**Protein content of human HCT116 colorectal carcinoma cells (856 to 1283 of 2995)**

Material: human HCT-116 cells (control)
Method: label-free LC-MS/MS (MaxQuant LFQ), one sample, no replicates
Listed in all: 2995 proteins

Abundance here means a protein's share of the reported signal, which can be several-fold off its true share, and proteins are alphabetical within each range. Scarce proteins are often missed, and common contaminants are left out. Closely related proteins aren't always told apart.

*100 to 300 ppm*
ABCF2 [Q9UG63]; ABHD14B [Q96IU4]; ACO1 [P21399]; ADAR [P55265]; AIFM1 [O95831]; AIMP2 [Q13155]; AKR7A2/AKR7L/AKR7A3 [O43488]; ARPC3 [O15145]; ARPC4 [P59998]; ARPC5 [O15511]; ATP5ME [P56385].
ATP5MG [O75964]; ATP6V1B2/ATP6V1B1 [P21281]; BAG6 [P46379]; BCCIP [Q9P287]; CAST [P20810]; CAT [P04040]; CAVIN1 [Q6NZI2]; CBX5 [P45973]; CD9 [P21926]; CDC37 [Q16543]; CDC5L [Q99459].
CLUH [O75153]; CNBP [P62633]; COPE [O14579]; COPS4 [Q9BT78]; COX5A [P20674]; COX6A1 [P12074]; COX6C [P09669]; CPSF6 [Q16630]; CRYZ [Q08257]; CSNK2B [P67870]; CSTB [P04080].
CTBP2 [P56545]; CTSC [P53634]; CYC1 [P08574]; DCAF1 [Q9Y4B6]; DDX19A/DDX19B/DDX25 [Q9NUU7]; DDX24 [Q9GZR7]; DDX47 [Q9H0S4]; DEK [P35659]; DFFA [O00273]; DNAJC7 [Q99615]; DUT [P33316].
DYNC1I2 [Q13409]; DYNC1LI1 [Q9Y6G9]; DYNLL1 [P63167]; EBNA1BP2 [Q99848]; EDF1 [O60869]; EFHD2/EFHD1 [Q96C19]; EHD1 [Q9H4M9]; EIF1AX/EIF1AY [P47813]; EIF2A [Q9BY44]; EIF2AK2 [P19525]; EIF3G [O75821].
EIF3J [O75822]; EIF3M [Q7L2H7]; EIF5 [P55010]; EMG1 [Q92979]; ERP44 [Q9BS26]; FAM120A/FAM120A2P/FAM120C [Q9NZB2]; FARSA [Q9Y285]; FDXR [P22570]; FKBP5 [Q13451]; GDI1 [P31150]; GLS/GLS2 [O94925].
GNB2 [P62879]; GSTK1 [Q9Y2Q3]; GTF2F1 [P35269]; GTPBP4 [Q9BZE4]; HAT1 [O14929]; HECTD1 [Q9ULT8]; HEXB [P07686]; HLA-B [P01889]; HMGA2 [P52926]; HMGB3 [O15347]; HSPA4L [O95757].
IARS2 [Q9NSE4]; ISG15 [P05161]; ITGA3 [P26006]; KLC1 [Q07866]; KPNA4 [O00629]; LMAN1 [P49257]; MAP2K2 [P36507]; MAPK1 [P28482]; MAT2B [Q9NZL9]; MISP [Q8IVT2]; MTCH2 [Q9Y6C9].
MTREX [P42285]; MYDGF [Q969H8]; MYG1 [Q9HB07]; NANS [Q9NR45]; NCBP1 [Q09161]; NDUFAB1 [O14561]; NPLOC4 [Q8TAT6]; NSF [P46459]; NUDT4/NUDT11/NUDT10 [Q9NZJ9]; NUMA1 [Q14980]; NUP155 [O75694].
NUP98 [P52948]; OAS3 [Q9Y6K5]; OSBP/OSBP2 [P22059]; PAPSS1 [O43252]; PBK [Q96KB5]; PDCD5 [O14737]; PDCD6 [O75340]; PDP1 [Q9P0J1]; PFDN5 [Q99471]; PFKL [P17858]; PGLS [O95336].
PGM2 [Q96G03]; PGM3 [O95394]; PITPNB [P48739]; PLOD1 [Q02809]; PNN [Q9H307]; PPIL1 [Q9Y3C6]; PRPF4 [O43172]; PSMD10 [O75832]; PSMD5 [Q16401]; QDPR [P09417]; RAB2A/RAB2B [P61019].
RANBP3 [Q9H6Z4]; RBM3 [P98179]; RBM39/RBM23 [Q14498]; RNPEP [Q9H4A4]; RRP1B [Q14684]; S100A16 [Q96FQ6]; S100A4 [P26447]; SCP2 [P22307]; SCRN1 [Q12765]; SEC23IP [Q9Y6Y8]; SEC24C [P53992].
SFXN1 [Q9H9B4]; SH3BGRL3 [Q9H299]; SMARCC1 [Q92922]; SMC3 [Q9UQE7]; SMU1 [Q2TAY7]; SNRPA [P09012]; SNRPA1 [P09661]; SNRPC [P09234]; SNRPE [P62304]; SNX3 [O60493]; SPR [P35270].
SRM [P19623]; SRP72 [O76094]; SRSF9 [Q13242]; STAG2 [Q8N3U4]; STK24 [Q9Y6E0]; STOML2 [Q9UJZ1]; SUMO1 [P63165]; TAF15 [Q92804]; TBL3 [Q12788]; TCOF1 [Q13428]; TFG [Q92734].
TIAL1 [Q01085]; TPM1 [P09493]; TPP2 [P29144]; TRA2B [P62995]; TSN [Q15631]; TWF2 [Q6IBS0]; U2SURP [O15042]; UBA6 [A0AVT1]; UBE2M [P61081]; UBQLN1 [Q9UMX0]; UBTF [P17480].
UQCRB [P14927]; USP7 [Q93009]; VAPA [Q9P0L0]; VPS29 [Q9UBQ0]; WDHD1 [O75717]; WDR12 [Q9GZL7]; WDR43 [Q15061]; ZNF326 [Q5BKZ1]; ZYX [Q15942].

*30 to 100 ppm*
ABCF1 [Q8NE71]; ACAT2 [Q9BWD1]; ACOT13 [Q9NPJ3]; ACSL3 [O95573]; ACSL4 [O60488]; ADK [P55263]; ADSS2 [P30520]; AGPS [O00116]; AHCYL1/AHCYL2 [O43865]; AIP [O00170]; AK1 [P00568]; ALDH1B1 [P30837].
ALDOC [P09972]; ANP32E [Q9BTT0]; AP2M1 [Q96CW1]; AP3D1 [O14617]; API5 [Q9BZZ5]; ARL3 [P36405]; ATOX1 [O00244]; ATXN10 [Q9UBB4]; ATXN2L [Q8WWM7]; BAIAP2 [Q9UQB8]; BCAP31 [P51572]; BLVRA [P53004].
BPNT1 [O95861]; BYSL [Q13895]; BZW1 [Q7L1Q6]; BZW2 [Q9Y6E2]; CALD1 [Q05682]; CARM1 [Q86X55]; CARS1 [P49589]; CCDC124 [Q96CT7]; CCDC86 [Q9H6F5]; CD59 [P13987]; CD81 [P60033]; CELF1/CELF2 [Q92879].
CHCHD2/CHCHD2P9 [Q9Y6H1]; CHCHD3 [Q9NX63]; CHERP [Q8IWX8]; CIAO1 [O76071]; CIAPIN1 [Q6FI81]; CLINT1 [Q14677]; CLNS1A [P54105]; CLPX [O76031]; CLTA [P09496]; CMPK1 [P30085]; CNN3 [Q15417]; COLGALT1 [Q8NBJ5].
COMT [P21964]; CPSF1 [Q10570]; CSTF2 [P33240]; CYB5B [O43169]; CYB5R3 [P00387]; CYFIP1 [Q7L576]; DBNL [Q9UJU6]; DCXR [Q7Z4W1]; DDX20 [Q9UHI6]; DDX39A [O00148]; DDX54 [Q8TDD1]; DECR1 [Q16698].
DENR [O43583]; DHX30 [Q7L2E3]; DIAPH1 [O60610]; DIS3 [Q9Y2L1]; DKC1 [O60832]; DLST [P36957]; DNMT1 [P26358]; DYNLRB1/DYNLRB2 [Q9NP97]; ECH1 [Q13011]; ECHS1 [P30084]; ECI1 [P42126]; ECPAS [Q5VYK3].
EDC4 [Q6P2E9]; EEA1 [Q15075]; EEF1E1 [O43324]; ELP1 [O95163]; EPS8L2 [Q9H6S3]; ERLIN1 [O75477]; ESYT1 [Q9BSJ8]; EXOSC7 [Q15024]; FKBP2 [P26885]; FLII [Q13045]; GAA [P10253]; GAR1 [Q9NY12].
GET3 [O43681]; GFM1 [Q96RP9]; GGCT [O75223]; GLG1 [Q92896]; GNL3 [Q9BVP2]; GTSF1 [Q8WW33]; HBS1L [Q9Y450]; HCFC1 [P51610]; HEXIM1 [O94992]; HK1/HK3 [P19367]; HP1BP3 [Q5SSJ5]; HUWE1 [Q7Z6Z7].
IDH3A [P50213]; IPO4 [Q8TEX9]; ITGB4 [P16144]; JMJD6 [Q6NYC1]; KTN1/MARF1 [Q86UP2]; LACTB2 [Q53H82]; LAMP1 [P11279]; LETM1 [O95202]; LIMA1 [Q9UHB6]; LIMS1/LIMS2 [P48059]; LRBA/NBEA [P50851]; LSG1 [Q9H089].
LSM2 [Q9Y333]; LSM4 [Q9Y4Z0]; LSM6 [P62312]; LUC7L3 [O95232]; MAGEA9/MAGEA4/MAGEA10 [P43362]; MCMBP [Q9BTE3]; ME1 [P48163]; MIX23 [Q4VC31]; MMS19 [Q96T76]; MRPS7 [Q9Y2R9]; MT-CO2 [P00403]; MTA2 [O94776].
MYBBP1A [Q9BQG0]; MYH14 [Q7Z406]; NDRG1 [Q92597]; NDUFA4 [O00483]; NDUFA5 [Q16718]; NDUFB10 [O96000]; NFKB2 [Q00653]; NIBAN2 [Q96TA1]; NIT2 [Q9NQR4]; NLRP2/NLRP7 [Q9NX02]; NMD3 [Q96D46]; NMT1 [P30419].
NOB1 [Q9ULX3]; NOC2L [Q9Y3T9]; NTMT1 [Q9BV86]; NUP205 [Q92621]; NUP50 [Q9UKX7]; OGDH/OGDHL [Q02218]; P4HA1 [P13674]; PAIP1 [Q9H074]; PCMT1 [P22061]; PDAP1 [Q13442]; PDE12 [Q6L8Q7]; PEPD [P12955].
PFDN6 [O15212]; PFKM [P08237]; PHF5A [Q7RTV0]; PITRM1 [Q5JRX3]; PLRG1 [O43660]; PLS1 [Q14651]; PMPCA [Q10713]; PNPT1 [Q8TCS8]; POLR1D [P0DPB6]; POLR2B [P30876]; POLR2H [P52434]; PPA2 [Q9H2U2].
PPME1 [Q9Y570]; PPP1CB [P62140]; PPP1CC [P36873]; PPP2R2A/PPP2R2C/PPP2R2B [P63151]; PPP3CA [Q08209]; PPP5C [P53041]; PREP [P48147]; PRPF31 [Q8WWY3]; PRPF6 [O94906]; PRRC2C [Q9Y520]; PSIP1 [O75475]; PSMB6 [P28072].
PSMB7 [Q99436]; PTK7 [Q13308]; PTPN1 [P18031]; PTPN11 [Q06124]; PXN [P49023]; PYCR2 [Q96C36]; RAP1GDS1 [P52306]; RDX [P35241]; REXO2 [Q9Y3B8]; RFC4 [P35249]; RNPS1 [Q15287]; RO60 [P10155].
RPA2 [P15927]; RPA3 [P35244]; RPS27L [Q71UM5]; RRP12 [Q5JTH9]; RRP9 [O43818]; RTRAF [Q9Y224]; S100A14 [Q9HCY8]; SAR1A [Q9NR31]; SBDS [Q9Y3A5]; SEC13 [P55735]; SEC23A [Q15436]; SERPINB1 [P30740].
SERPINB9 [P50453]; SF3A2 [Q15428]; SF3B5 [Q9BWJ5]; SH3GL1/SH3GL2 [Q99961]; SHMT1 [P34896]; SHTN1 [A0MZ66]; SLC1A5 [Q15758]; SLC25A11 [Q02978]; SLC25A24 [Q6NUK1]; SLC38A2 [Q96QD8]; SLC7A5/SLC7A7/SLC7A6 [Q01650]; SMAP [O00193].
SMC2 [O95347]; SMC4 [Q9NTJ3]; SMS [P52788]; SNX1 [Q13596]; SNX2 [O60749]; SNX6/SNX32 [Q9UNH7]; SON [P18583]; SPAG9/MAPK8IP3 [O60271]; SPATS2L [Q9NUQ6]; SRP14 [P37108]; SRP68 [Q9UHB9]; SRRM1 [Q8IYB3].
SUCLG2 [Q96I99]; SUPT5H [O00267]; SUPT6H [Q7KZ85]; TIMM13 [Q9Y5L4]; TM9SF2 [Q99805]; TMED9 [Q9BVK6]; TMX1 [Q9H3N1]; TNIK [Q9UKE5]; TOMM34 [Q15785]; TOMM70 [O94826]; TRA2A [Q13595]; TRIM72 [Q6ZMU5].
TTC1 [Q99614]; TXLNA [P40222]; TXNDC12 [O95881]; TYMS [P04818]; UBE2K [P61086]; UBE2O [Q9C0C9]; UBE2S [Q16763]; UBQLN2 [Q9UHD9]; UBR4 [Q5T4S7]; UCHL3 [P15374]; UFD1 [Q92890]; UGGT1/UGGT2 [Q9NYU2].
UMPS [P11172]; UNC45A [Q9H3U1]; UQCRFS1/UQCRFS1P1 [P47985]; UQCRH/UQCRHL [P07919]; UTP18 [Q9Y5J1]; VAMP3/VAMP2 [Q15836]; VASP [P50552]; VRK1 [Q99986]; WDR75 [Q8IWA0]; WDR77 [Q9BQA1]; XPNPEP1 [Q9NQW7]; ZNF207 [O43670].
ZNF593 [O00488]; ZNRD2 [O60232].